**LAMB1 (Laminin subunit beta 1) in Equus caballus**

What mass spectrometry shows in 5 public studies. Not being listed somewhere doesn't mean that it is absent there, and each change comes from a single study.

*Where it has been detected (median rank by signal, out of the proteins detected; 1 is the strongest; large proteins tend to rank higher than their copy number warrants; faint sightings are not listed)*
• myofibroblasts; rank 100 of 3200 (1 study)
• left ventricle; rank 260 of 3600 (2 studies, 250 to 270)
• right ventricle; rank 380 of 4600 (1 study)
• right atrium; rank 680 of 3900 (2 studies, 590 to 760)
• left atrium; rank 720 of 3100 (3 studies, 440 to 1100)
• superficial digital flexor tendon; rank 920 of 4600 (1 study)
• deep digital flexor tendon; rank 1000 of 3900 (1 study)
• common digital extensor tendon; rank 1100 of 3800 (1 study)

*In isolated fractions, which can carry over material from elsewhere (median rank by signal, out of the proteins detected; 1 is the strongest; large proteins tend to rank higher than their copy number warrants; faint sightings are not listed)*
• myofibroblasts, culture medium; rank 75 of 610 (1 study)
• co-culture, culture medium; rank 86 of 600 (1 study)